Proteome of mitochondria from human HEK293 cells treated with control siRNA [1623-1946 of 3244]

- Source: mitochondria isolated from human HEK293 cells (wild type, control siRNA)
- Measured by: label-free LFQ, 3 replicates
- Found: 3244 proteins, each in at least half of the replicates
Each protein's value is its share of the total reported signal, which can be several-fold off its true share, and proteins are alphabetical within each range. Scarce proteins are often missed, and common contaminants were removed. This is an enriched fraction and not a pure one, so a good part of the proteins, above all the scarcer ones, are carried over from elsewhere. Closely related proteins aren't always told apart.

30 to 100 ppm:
gene	accession	description	known_location
ABAT	P80404	4-aminobutyrate aminotransferase, mitochondrial	mitochondrion
ABHD12	Q8N2K0	Lysophosphatidylserine lipase ABHD12	endoplasmic reticulum
ACAT2	Q9BWD1	Acetyl-CoA acetyltransferase, cytosolic	cytoplasm and cytosol
ADAM9	Q13443	Disintegrin and metalloproteinase domain-containing protein 9	cell membrane and secreted
AGRN	O00468	Agrin	secreted and extracellular space
AKR1A1	P14550	Aldo-keto reductase family 1 member A1	cytoplasm and cytosol
ALAS1	P13196	5-aminolevulinate synthase, non-specific, mitochondrial	mitochondrion
AMFR	Q9UKV5	E3 ubiquitin-protein ligase AMFR	endoplasmic reticulum
ANK3	Q12955	Ankyrin-3	cytoplasm and cytoskeleton
ANXA7	P20073	Annexin A7	
AP1B1	Q10567	AP-1 complex subunit beta-1	Golgi and cytoplasmic vesicle
ARFIP1	P53367	Arfaptin-1	Golgi
ARMC1	Q9NVT9	Armadillo repeat-containing protein 1	cytoplasm and mitochondrion
ARPC1A	Q92747	Actin-related protein 2/3 complex subunit 1A	cytoplasm and cytoskeleton
ARPC2	O15144	Actin-related protein 2/3 complex subunit 2	cytoplasm and cytoskeleton
ARPC5	O15511	Actin-related protein 2/3 complex subunit 5	cytoplasm and cytoskeleton
ASS1	P00966	Argininosuccinate synthase	cytoplasm and cytosol
ATP11C	Q8NB49	Phospholipid-transporting ATPase IG	cell membrane and endoplasmic reticulum
ATP5F1EP2/ATP5F1E	Q5VTU8	ATP synthase subunit epsilon-like protein, mitochondrial	mitochondrion
ATP6AP1	Q15904	V-type proton ATPase subunit S1	endoplasmic reticulum and cytoplasmic vesicle
ATP6AP2	O75787	Renin receptor	endoplasmic reticulum and lysosome
ATXN2L	Q8WWM7	Ataxin-2-like protein	membrane and cytoplasm
AUH	Q13825	Methylglutaconyl-CoA hydratase, mitochondrial	mitochondrion
AUP1	Q9Y679	Lipid droplet-regulating VLDL assembly factor AUP1	endoplasmic reticulum and lipid droplet
BCLAF1	Q9NYF8	Bcl-2-associated transcription factor 1	cytoplasm and nucleus
BET1	O15155	BET1 homolog	endoplasmic reticulum and Golgi
BID	P55957	BH3-interacting domain death agonist	cytoplasm and mitochondrion
BLMH	Q13867	Bleomycin hydrolase	cytoplasm and cytoplasmic granule
BNIP1	Q12981	Vesicle transport protein SEC20	endoplasmic reticulum and mitochondrion
BORCS7	Q96B45	BLOC-1-related complex subunit 7	lysosome
BRK1	Q8WUW1	Protein BRICK1	cytoplasm and cytoskeleton
BTN2A1	Q7KYR7	Butyrophilin subfamily 2 member A1	membrane
CAB39	Q9Y376	Calcium-binding protein 39	cytoplasm
CAPRIN1	Q14444	Caprin-1	cytoplasm and cytoplasmic ribonucleoprotein granule
CAPZA2	P47755	F-actin-capping protein subunit alpha-2	
CARMIL1	Q5VZK9	F-actin-uncapping protein LRRC16A	cytoplasm and cytoskeleton
CCDC127	Q96BQ5	Coiled-coil domain-containing protein 127	
CD2AP	Q9Y5K6	CD2-associated protein	cytoplasm and cytoskeleton
CD55	P08174	Complement decay-accelerating factor	cell membrane and secreted
CDCA3	Q99618	Cell division cycle-associated protein 3	cytoplasm and cytosol
CDKAL1	Q5VV42	Threonylcarbamoyladenosine tRNA methylthiotransferase	endoplasmic reticulum
CEP55	Q53EZ4	Centrosomal protein of 55 kDa	cytoplasm and cytoskeleton
CGN	Q9P2M7	Cingulin	cell junction and tight junction
CHDH	Q8NE62	Choline dehydrogenase, mitochondrial	mitochondrion
CHMP4B	Q9H444	Charged multivesicular body protein 4b	cytoplasm and cytosol
CIT	O14578	Citron Rho-interacting kinase	cytoplasm
CKS1B	P61024	Cyclin-dependent kinases regulatory subunit 1	
CLGN	O14967	Calmegin	endoplasmic reticulum
CLUH	O75153	Clustered mitochondria protein homolog	cytoplasm and cytoplasmic granule
CLYBL	Q8N0X4	Citramalyl-CoA lyase, mitochondrial	mitochondrion
CNBP	P62633	CCHC-type zinc finger nucleic acid binding protein	nucleus and cytoplasm
CNNM3	Q8NE01	Metal transporter CNNM3	cell membrane
CNPY3	Q9BT09	Protein canopy homolog 3	endoplasmic reticulum
COPA	P53621	Coatomer subunit alpha	cytoplasm and Golgi
COX19	Q49B96	Cytochrome c oxidase assembly protein COX19	cytoplasm and cytosol
COX20	Q5RI15	Cytochrome c oxidase assembly protein COX20, mitochondrial	mitochondrion
CRELD2	Q6UXH1	Protein disulfide isomerase CRELD2	endoplasmic reticulum
CRKL	P46109	Crk-like protein	
CSNK2A2	P19784	Casein kinase II subunit alpha'	nucleus and cytoplasm
CSNK2B	P67870	Casein kinase II subunit beta	nucleus
CXADR	P78310	Coxsackievirus and adenovirus receptor	cell membrane and basolateral cell membrane
DBI	P07108	Acyl-CoA-binding protein	endoplasmic reticulum and Golgi
DCTN2	Q13561	Dynactin subunit 2	cytoplasm and cytoskeleton
DDAH1	O94760	N(G),N(G)-dimethylarginine dimethylaminohydrolase 1	
DDX19B/DDX19A	Q9UMR2	ATP-dependent RNA helicase DDX19B	cytoplasm and nucleus
DENR	O43583	Density-regulated protein	cytoplasm
DGLUCY	Q7Z3D6	D-glutamate cyclase, mitochondrial	mitochondrion
DHRS4	Q9BTZ2	Dehydrogenase/reductase SDR family member 4	peroxisome and nucleus
DHRS7B	Q6IAN0	Dehydrogenase/reductase SDR family member 7B	endoplasmic reticulum
DLG3	Q92796	Disks large homolog 3	
DMAC2	Q9NW81	Distal membrane-arm assembly complex protein 2	mitochondrion
DMAC2L	Q99766	ATP synthase subunit s, mitochondrial	mitochondrion
DNAJC1	Q96KC8	DnaJ homolog subfamily C member 1	endoplasmic reticulum and nucleus
DNAJC10	Q8IXB1	DnaJ homolog subfamily C member 10	endoplasmic reticulum
DNAJC5	Q9H3Z4	DnaJ homolog subfamily C member 5	cytoplasm and cytosol
DPM3	Q9P2X0	Dolichol-phosphate mannosyltransferase subunit 3	endoplasmic reticulum
DRG1	Q9Y295	Developmentally-regulated GTP-binding protein 1	nucleus and cytoplasm
DSTN	P60981	Destrin	
ECE1	P42892	Endothelin-converting enzyme 1	cell membrane
EFNA5	P52803	Ephrin-A5	cell membrane and membrane
EGFR	P00533	Epidermal growth factor receptor	cell membrane and endoplasmic reticulum
EIF2S1	P05198	Eukaryotic translation initiation factor 2 subunit 1	cytoplasm and stress granule
EIF3D	O15371	Eukaryotic translation initiation factor 3 subunit D	cytoplasm
EIF3E	P60228	Eukaryotic translation initiation factor 3 subunit E	cytoplasm and nucleus
EIF3G	O75821	Eukaryotic translation initiation factor 3 subunit G	cytoplasm and nucleus
EIF3M	Q7L2H7	Eukaryotic translation initiation factor 3 subunit M	cytoplasm
EIF4A3	P38919	Eukaryotic initiation factor 4A-III	nucleus and cytoplasm
EIF4B	P23588	Eukaryotic translation initiation factor 4B	
EIF4G2	P78344	Eukaryotic translation initiation factor 4 gamma 2	
EIF5	P55010	Eukaryotic translation initiation factor 5	cytoplasm
EIF6	P56537	Eukaryotic translation initiation factor 6	cytoplasm and nucleus
ELAVL1	Q15717	ELAV-like protein 1	cytoplasm and nucleus
ELOC	Q15369	Elongin-C	nucleus
ELOVL5	Q9NYP7	Very long chain fatty acid elongase 5	endoplasmic reticulum and cell projection
ENPEP	Q07075	Glutamyl aminopeptidase	cell membrane
ERLIN1	O75477	Erlin-1	endoplasmic reticulum
ESD	P10768	S-formylglutathione hydrolase	cytoplasm and cytoplasmic vesicle
EXOG	Q9Y2C4	Nuclease EXOG, mitochondrial	mitochondrion
F11R	Q9Y624	Junctional adhesion molecule A	cell junction and tight junction
FAM210A	Q96ND0	Protein FAM210A	membrane and mitochondrion
FAR1	Q8WVX9	Fatty acyl-CoA reductase 1	peroxisome
FARS2	O95363	Phenylalanine--tRNA ligase, mitochondrial	mitochondrion
FARSA	Q9Y285	Phenylalanine--tRNA ligase alpha subunit	cytoplasm
FASTKD3	Q14CZ7	FAST kinase domain-containing protein 3, mitochondrial	mitochondrion
FDX2	Q6P4F2	Ferredoxin-2, mitochondrial	mitochondrion
FLVCR1	Q9Y5Y0	Choline/ethanolamine transporter FLVCR1	cell membrane and mitochondrion
FUNDC2	Q9BWH2	FUN14 domain-containing protein 2	mitochondrion and nucleus
FXR2	P51116	RNA-binding protein FXR2	cytoplasm and cytoplasmic ribonucleoprotein granule
FYCO1	Q9BQS8	FYVE and coiled-coil domain-containing protein 1	cytoplasmic vesicle and autophagosome
GCAT	O75600	2-amino-3-ketobutyrate coenzyme A ligase, mitochondrial	mitochondrion and nucleus
GDAP1	Q8TB36	Ganglioside-induced differentiation-associated protein 1	mitochondrion and cytoplasm
GDPD1	Q8N9F7	Lysophospholipase D GDPD1	cytoplasm and membrane
GFER	P55789	FAD-linked sulfhydryl oxidase ALR	mitochondrion and cytoplasm
GM2A	P17900	Ganglioside GM2 activator	lysosome
GMPS	P49915	GMP synthase [glutamine-hydrolyzing]	cytoplasm and cytosol
GOLGA3	Q08378	Golgin subfamily A member 3	cytoplasm and Golgi
GOLPH3	Q9H4A6	Golgi phosphoprotein 3	Golgi and mitochondrion
GOT1	P17174	Aspartate aminotransferase, cytoplasmic	cytoplasm
GPAM	Q9HCL2	Glycerol-3-phosphate acyltransferase 1, mitochondrial	mitochondrion
GRB2	P62993	Growth factor receptor-bound protein 2	nucleus and cytoplasm
GRK6	P43250	G protein-coupled receptor kinase 6	membrane
GSPT1/GSPT2	P15170	Eukaryotic peptide chain release factor GTP-binding subunit ERF3A	
GSTO1	P78417	Glutathione S-transferase omega-1	cytoplasm and cytosol
H1-10	Q92522	Histone H1.10	nucleus and chromosome
H2AZ2/H2AZ1	Q71UI9	Histone H2A.V	nucleus and chromosome
HARS1	P12081	Histidine--tRNA ligase, cytoplasmic	cytoplasm
HGFAC	Q04756	Hepatocyte growth factor activator serine protease	secreted
HLA-B	P01889	HLA class I histocompatibility antigen, B alpha chain	cell membrane and endoplasmic reticulum
IER3IP1	Q9Y5U9	Immediate early response 3-interacting protein 1	endoplasmic reticulum
IFI30	P13284	Gamma-interferon-inducible lysosomal thiol reductase	secreted and lysosome
IGF2BP3	O00425	Insulin-like growth factor 2 mRNA-binding protein 3	nucleus and cytoplasm
IPO4	Q8TEX9	Importin-4	cytoplasm and nucleus
IPO7	O95373	Importin-7	cytoplasm and nucleus
ISYNA1	Q9NPH2	Inositol-3-phosphate synthase 1	cytoplasm
ITGA6	P23229	Integrin alpha-6	cell membrane
ITGAV	P06756	Integrin alpha-V	cell membrane and cell junction
ITPR1	Q14643	Inositol 1,4,5-trisphosphate-gated calcium channel ITPR1	endoplasmic reticulum and cytoplasmic vesicle
JAGN1	Q8N5M9	Protein jagunal homolog 1	endoplasmic reticulum
JAM3	Q9BX67	Junctional adhesion molecule C	cell membrane and cell junction
KCTD12	Q96CX2	BTB/POZ domain-containing protein KCTD12	presynaptic cell membrane and postsynaptic cell membrane
KIF11	P52732	Kinesin-like protein KIF11	cytoplasm and cytoskeleton
KIF1A	Q12756	Kinesin-like protein KIF1A	cytoplasm and cytoskeleton
LAMTOR2	Q9Y2Q5	Ragulator complex protein LAMTOR2	late endosome membrane and lysosome
LARP1	Q6PKG0	La-related protein 1	cytoplasm and cytoplasmic granule
LARP4	Q71RC2	La-related protein 4	cytoplasm and stress granule
LETMD1	Q6P1Q0	LETM1 domain-containing protein 1	mitochondrion and nucleus
LMF2	Q9BU23	Lipase maturation factor 2	endoplasmic reticulum
LNPEP	Q9UIQ6	Leucyl-cystinyl aminopeptidase	cell membrane and secreted
LNPK	Q9C0E8	Endoplasmic reticulum junction formation protein lunapark	endoplasmic reticulum
LPCAT2	Q7L5N7	Lysophosphatidylcholine acyltransferase 2	endoplasmic reticulum and Golgi
LRRC47	Q8N1G4	Leucine-rich repeat-containing protein 47	
LRRC8A	Q8IWT6	Volume-regulated anion channel subunit LRRC8A	cell membrane and lysosome
LSG1	Q9H089	Large subunit GTPase 1 homolog	cytoplasm and endoplasmic reticulum
LSM14A	Q8ND56	Protein LSM14 homolog A	cytoplasm and p-body
LTA4H	P09960	Leukotriene A-4 hydrolase	cytoplasm
LYPLA2	O95372	Acyl-protein thioesterase 2	cytoplasm
MAGT1	Q9H0U3	Dolichyl-diphosphooligosaccharide--protein glycosyltransferase subunit MAGT1	cell membrane and endoplasmic reticulum
MAN2A1	Q16706	Alpha-mannosidase 2	Golgi
MAPK1	P28482	Mitogen-activated protein kinase 1	cytoplasm and cytoskeleton
MCFD2	Q8NI22	Multiple coagulation factor deficiency protein 2	endoplasmic reticulum and Golgi
MCM3	P25205	DNA replication licensing factor MCM3	nucleus and chromosome
MFGE8	Q08431	Lactadherin	membrane and secreted
MLYCD	O95822	Malonyl-CoA decarboxylase, mitochondrial	cytoplasm and mitochondrion
MPZL1	O95297	Myelin protein zero-like protein 1	membrane
MRM1	Q6IN84	rRNA methyltransferase 1, mitochondrial	mitochondrion
MSRB2	Q9Y3D2	Methionine-R-sulfoxide reductase B2, mitochondrial	mitochondrion
MT-ND4	P03905	NADH-ubiquinone oxidoreductase chain 4	mitochondrion
MTERF4	Q7Z6M4	Transcription termination factor 4, mitochondrial	mitochondrion
MTG1	Q9BT17	Mitochondrial ribosome-associated GTPase 1	mitochondrion
MTNAP1	Q9BSJ5	Mitochondrial nucleoid-associated protein 1	mitochondrion
MYO19	Q96H55	Unconventional myosin-XIX	mitochondrion and cytoplasm
NAGLU	P54802	Alpha-N-acetylglucosaminidase	lysosome
NAPG	Q99747	Gamma-soluble NSF attachment protein	membrane and Golgi
NDC1	Q9BTX1	Nucleoporin NDC1	nucleus and nuclear pore complex
NHERF1	O14745	Na(+)/H(+) exchange regulatory cofactor NHE-RF1	cytoplasm and apical cell membrane
NIT2	Q9NQR4	Omega-amidase NIT2	cytoplasm
NLRX1	Q86UT6	NLR family member X1	mitochondrion
NME6	O75414	Nucleoside diphosphate kinase 6	
NOP58	Q9Y2X3	Nucleolar protein 58	nucleus and nucleolus
NRCAM	Q92823	Neuronal cell adhesion molecule	cell membrane and cell projection
NUDT9	Q9BW91	ADP-ribose pyrophosphatase, mitochondrial	mitochondrion
NUMA1	Q14980	Nuclear mitotic apparatus protein 1	nucleus and nucleoplasm
NUP107	P57740	Nuclear pore complex protein Nup107	nucleus and nuclear pore complex
NUP133	Q8WUM0	Nuclear pore complex protein Nup133	nucleus and nuclear pore complex
NUP35	Q8NFH5	Nucleoporin NUP35	nucleus and nuclear pore complex
NUP58	Q9BVL2	Nucleoporin p58/p45	nucleus and nuclear pore complex
ODR4	Q5SWX8	Protein odr-4 homolog	membrane
OMA1	Q96E52	Metalloendopeptidase OMA1, mitochondrial	mitochondrion
OSBPL11	Q9BXB4	Oxysterol-binding protein-related protein 11	late endosome membrane and Golgi
OSBPL9	Q96SU4	Oxysterol-binding protein-related protein 9	late endosome membrane and Golgi
OSGEPL1	Q9H4B0	tRNA N6-adenosine threonylcarbamoyltransferase, mitochondrial	mitochondrion
OVCA2	Q8WZ82	Esterase OVCA2	
OXLD1	Q5BKU9	Oxidoreductase-like domain-containing protein 1	
OXNAD1	Q96HP4	Oxidoreductase NAD-binding domain-containing protein 1	
PABPC4	Q13310	Polyadenylate-binding protein 4	cytoplasm
PARL	Q9H300	Presenilin-associated rhomboid-like protein, mitochondrial	mitochondrion and nucleus
PCDH7	O60245	Protocadherin-7	cell membrane
PCNT	O95613	Pericentrin	cytoplasm and cytoskeleton
PCYOX1	Q9UHG3	Prenylcysteine oxidase 1	lysosome
PDAP1	Q13442	28 kDa heat- and acid-stable phosphoprotein	
PDCD10	Q9BUL8	Programmed cell death protein 10	cytoplasm and Golgi
PDSS1	Q5T2R2	All trans-polyprenyl-diphosphate synthase PDSS1	mitochondrion
PEX5	P50542	Peroxisomal targeting signal 1 receptor	cytoplasm and cytosol
PI4KA	P42356	Phosphatidylinositol 4-kinase alpha	cytoplasm and cell membrane
PIN1	Q13526	Peptidyl-prolyl cis-trans isomerase NIMA-interacting 1	nucleus and cytoplasm
PIP4K2B	P78356	Phosphatidylinositol 5-phosphate 4-kinase type-2 beta	endoplasmic reticulum and cell membrane
PIP4K2C	Q8TBX8	Phosphatidylinositol 5-phosphate 4-kinase type-2 gamma	endoplasmic reticulum and cytoplasm
PIP4P1	Q86T03	Type 1 phosphatidylinositol 4,5-bisphosphate 4-phosphatase	late endosome membrane and lysosome
PIP5K1A	Q99755	Phosphatidylinositol 4-phosphate 5-kinase type-1 alpha	cell membrane and cytoplasm
PLXNA1	Q9UIW2	Plexin-A1	cell membrane
PNPO	Q9NVS9	Pyridoxine-5'-phosphate oxidase	
PODXL	O00592	Podocalyxin	apical cell membrane and cell projection
POFUT1	Q9H488	GDP-fucose protein O-fucosyltransferase 1	endoplasmic reticulum
POGLUT1	Q8NBL1	Protein O-glucosyltransferase 1	endoplasmic reticulum
PPFIA1	Q13136	Liprin-alpha-1	cytoplasm and cell cortex
PPP1CA	P62136	Serine/threonine-protein phosphatase PP1-alpha catalytic subunit	cytoplasm and nucleus
PPP1CB	P62140	Serine/threonine-protein phosphatase PP1-beta catalytic subunit	cytoplasm and nucleus
PPT2	Q9UMR5	Lysosomal thioesterase PPT2	lysosome
PRELID3B	Q9Y3B1	PRELI domain containing protein 3B	
PRMT1	Q99873	Protein arginine N-methyltransferase 1	nucleus and nucleoplasm
PRNP	P04156	Major prion protein	cell membrane and Golgi
PROCR	Q9UNN8	Endothelial protein C receptor	membrane
PRPF19	Q9UMS4	Pre-mRNA-processing factor 19	nucleus and nucleoplasm
PSAT1	Q9Y617	Phosphoserine aminotransferase	
PSMA7/PSMA8	O14818	Proteasome subunit alpha type-7	cytoplasm and nucleus
PSMC2	P35998	26S proteasome regulatory subunit 7	cytoplasm
PSMC4	P43686	26S proteasome regulatory subunit 6B	cytoplasm and nucleus
PSMC6	P62333	26S proteasome regulatory subunit 10B	cytoplasm and nucleus
PTP4A1	Q93096	Protein tyrosine phosphatase type IVA 1	cell membrane and early endosome
PTPMT1	Q8WUK0	Phosphatidylglycerophosphatase and protein-tyrosine phosphatase 1	mitochondrion
PTPN11	Q06124	Tyrosine-protein phosphatase non-receptor type 11	cytoplasm and nucleus
PTPRG	P23470	Receptor-type tyrosine-protein phosphatase gamma	membrane
PTPRK	Q15262	Receptor-type tyrosine-protein phosphatase kappa	cell junction and adherens junction
PVR	P15151	Poliovirus receptor	cell membrane and secreted
RAB24	Q969Q5	Ras-related protein Rab-24	cytoplasm and cytosol
RAB34	Q9BZG1	Ras-related protein Rab-34	cytoplasm and Golgi
RAB4A	P20338	Ras-related protein Rab-4A	membrane and cytoplasm
RAB5B	P61020	Ras-related protein Rab-5B	cell membrane and early endosome membrane
RALA	P11233	Ras-related protein Ral-A	cell membrane and cleavage furrow
RALB	P11234	Ras-related protein Ral-B	cell membrane and midbody
RCC2	Q9P258	Protein RCC2	nucleus and nucleolus
RFTN1	Q14699	Raftlin	cell membrane and cytoplasm
RHOB	P62745	Rho-related GTP-binding protein RhoB	late endosome membrane and cell membrane
ROCK1	Q13464	Rho-associated protein kinase 1	cytoplasm and cytoskeleton
RPL30	P62888	Large ribosomal subunit protein eL30	cytoplasm
RPL36AL/RPL36A	Q969Q0	Ribosomal protein eL42-like	cytoplasm
RPS16	P62249	Small ribosomal subunit protein uS9	cytoplasm and nucleus
RPS24	P62847	Small ribosomal subunit protein eS24	cytoplasm and nucleus
SDC1	P18827	Syndecan-1	membrane and secreted
SDF2	Q99470	Stromal cell-derived factor 2	secreted
SDF2L1	Q9HCN8	Stromal cell-derived factor 2-like protein 1	endoplasmic reticulum
SEC13	P55735	Protein SEC13 homolog	cytoplasmic vesicle and copii-coated vesicle membrane
SEC24C	P53992	Protein transport protein Sec24C	cytoplasmic vesicle and copii-coated vesicle membrane
SF3A1	Q15459	Splicing factor 3A subunit 1	nucleus
SF3B2	Q13435	Splicing factor 3B subunit 2	nucleus
SH3GLB1	Q9Y371	Endophilin-B1	cytoplasm and Golgi
SHOC2	Q9UQ13	Leucine-rich repeat protein SHOC-2	cytoplasm and nucleus
SIRT5	Q9NXA8	NAD-dependent protein deacylase sirtuin-5, mitochondrial	mitochondrion and cytoplasm
SKP1	P63208	S-phase kinase-associated protein 1	
SLC1A3	P43003	Excitatory amino acid transporter 1	cell membrane
SLC25A15	Q9Y619	Mitochondrial ornithine transporter 1	mitochondrion
SLC25A20	O43772	Mitochondrial carnitine/acylcarnitine carrier protein	mitochondrion
SLC25A25	Q6KCM7	Mitochondrial adenyl nucleotide antiporter SLC25A25	mitochondrion
SLC27A3	Q5K4L6	Long-chain fatty acid transport protein 3	mitochondrion
SLC27A4	Q6P1M0	Long-chain fatty acid transport protein 4	endoplasmic reticulum
SLC29A1	Q99808	Equilibrative nucleoside transporter 1	basolateral cell membrane and apical cell membrane
SLC39A10	Q9ULF5	Zinc transporter ZIP10	cell membrane and apical cell membrane
SLC4A2	P04920	Anion exchange protein 2	apical cell membrane and basolateral cell membrane
SLC5A6	Q9Y289	Sodium-dependent multivitamin transporter	cell membrane and apical cell membrane
SLC6A6	P31641	Sodium- and chloride-dependent taurine transporter	cell membrane
SLC7A1	P30825	High affinity cationic amino acid transporter 1	cell membrane
SMC2	O95347	Structural maintenance of chromosomes protein 2	nucleus and cytoplasm
SMC4	Q9NTJ3	Structural maintenance of chromosomes protein 4	nucleus and cytoplasm
SMIM26	A0A096LP01	Small integral membrane protein 26	mitochondrion
SNRPA	P09012	U1 small nuclear ribonucleoprotein A	nucleus
SNRPG/SNRPGP15	P62308	Small nuclear ribonucleoprotein G	cytoplasm and cytosol
SNX5	Q9Y5X3	Sorting nexin-5	endosome and early endosome
SOAT1	P35610	Sterol O-acyltransferase 1	endoplasmic reticulum
SPCS3	P61009	Signal peptidase complex subunit 3	endoplasmic reticulum
SPR	P35270	Sepiapterin reductase	cytoplasm
SPRYD4	Q8WW59	SPRY domain-containing protein 4	
SPRYD7	Q5W111	SPRY domain-containing protein 7	
SPTLC2	O15270	Serine palmitoyltransferase 2	endoplasmic reticulum
SRM	P19623	Spermidine synthase	
SRSF7	Q16629	Serine/arginine-rich splicing factor 7	nucleus and cytoplasm
SSB	P05455	Lupus La protein	nucleus
STARD9	Q9P2P6	StAR-related lipid transfer protein 9	cytoplasm and cytoskeleton
STK11IP	Q8N1F8	Serine/threonine-protein kinase 11-interacting protein	cytoplasm
STX18	Q9P2W9	Syntaxin-18	endoplasmic reticulum and Golgi
STX6	O43752	Syntaxin-6	Golgi and recycling endosome membrane
STXBP1	P61764	Syntaxin-binding protein 1	cytoplasm and cytosol
SUMO1/SUMO1P1	P63165	Small ubiquitin-related modifier 1	nucleus and cytoplasm
TARDBP	Q13148	TAR DNA-binding protein 43	nucleus and cytoplasm
TBCB	Q99426	Tubulin-folding cofactor B	cytoplasm and cytoskeleton
TICAM2/TMED7	Q86XR7	TIR domain-containing adapter molecule 2	cytoplasm and Golgi
TIMM17B	O60830	Mitochondrial import inner membrane translocase subunit Tim17-B	mitochondrion
TJP2	Q9UDY2	Tight junction protein 2	cell junction and adherens junction
TMEM192	Q8IY95	Transmembrane protein 192	lysosome and late endosome
TMEM9	Q9P0T7	Proton-transporting V-type ATPase complex assembly regulator TMEM9	lysosome and late endosome membrane
TOR1A	O14656	Torsin-1A	endoplasmic reticulum and nucleus
TPBG	Q13641	Trophoblast glycoprotein	cell membrane
TPD52L2	O43399	Tumor protein D54	
TPT1	P13693	Translationally-controlled tumor protein	cytoplasm
TRIP6	Q15654	Thyroid receptor-interacting protein 6	cytoplasm and cytoskeleton
TRMT11	Q7Z4G4	tRNA (guanine(10)-N(2))-methyltransferase TRMT11	cytoplasm
TRMT5	Q32P41	tRNA (guanine(37)-N(1))-methyltransferase	mitochondrion and nucleus
TRUB1	Q8WWH5	Pseudouridylate synthase TRUB1	nucleus and cytoplasm
TTYH3	Q9C0H2	Protein tweety homolog 3	cell membrane
TUBB8	Q3ZCM7	Tubulin beta-8 chain	cytoplasm and cytoskeleton
TXNRD1	Q16881	Thioredoxin reductase 1, cytoplasmic	cytoplasm and nucleus
TYMS	P04818	Thymidylate synthase	nucleus and cytoplasm
U2AF1	Q01081	Splicing factor U2AF 35 kDa subunit	nucleus
U2AF2	P26368	Splicing factor U2AF 65 kDa subunit	nucleus
UBAP2L	Q14157	Ubiquitin-associated protein 2-like	nucleus and chromosome
UBE2V1	Q13404	Ubiquitin-conjugating enzyme E2 variant 1	nucleus
UFSP2	Q9NUQ7	Ufm1-specific protease 2	endoplasmic reticulum and cytoplasm
UMPS	P11172	Uridine 5'-monophosphate synthase	
UQCC3	Q6UW78	Ubiquinol-cytochrome-c reductase complex assembly factor 3	mitochondrion
VPS26A	O75436	Vacuolar protein sorting-associated protein 26A	cytoplasm and endosome membrane
VTI1B	Q9UEU0	Vesicle transport through interaction with t-SNAREs homolog 1B	early endosome membrane and late endosome membrane
WDR6	Q9NNW5	tRNA (34-2'-O)-methyltransferase regulator WDR6	cytoplasm
WDR77	Q9BQA1	Methylosome protein WDR77	nucleus and cytoplasm
YIPF3	Q9GZM5	Protein YIPF3	cell membrane and cytoplasm
ZFPL1	O95159	Zinc finger protein-like 1	Golgi